**Canis lupus RAB3D (RAB3D, member RAS oncogene family) [E2RHH4]**

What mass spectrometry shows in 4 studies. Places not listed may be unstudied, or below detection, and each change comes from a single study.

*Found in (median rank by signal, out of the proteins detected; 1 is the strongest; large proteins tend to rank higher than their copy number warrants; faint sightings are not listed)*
- endothelial colony-forming cells; rank 3300 of 7200 (1 study)

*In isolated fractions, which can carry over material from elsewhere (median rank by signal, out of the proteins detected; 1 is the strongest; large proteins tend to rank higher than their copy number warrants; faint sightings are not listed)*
- duodenum, mucus; rank 190 of 3300 (1 study)
- jejunum, mucus; rank 200 of 3500 (1 study)
- ileum, mucus; rank 210 of 3100 (1 study)
- distal colon, mucus; rank 290 of 3600 (1 study)
- proximal colon, mucus; rank 280 of 3200 (1 study)
- cecum, mucus; rank 480 of 2700 (1 study)

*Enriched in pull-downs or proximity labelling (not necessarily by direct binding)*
- claudin 15 pull-down vs GFP alone, in anti-GFP pull-downs from MDCK-C7 cells expressing tagged human claudins or GFP: 2.3x (n=4)
- claudin 18.2 pull-down vs GFP alone, in anti-GFP pull-downs from MDCK-C7 cells expressing tagged human claudins or GFP: quantified only in Claudin 18.2 (n=4)
- Pals1-APEX2-EGFP with H2O2 (0 min) vs no-peroxide control, in streptavidin pull-downs of APEX2 proximity-labelled proteins from MDCK-II cells: quantified only in Pals1 0 min (n=3)
- Pals1-APEX2-EGFP (0 min) vs NES-APEX2 control, in streptavidin pull-downs of APEX2 proximity-labelled proteins from MDCK-II cells: 3.1x (n=4)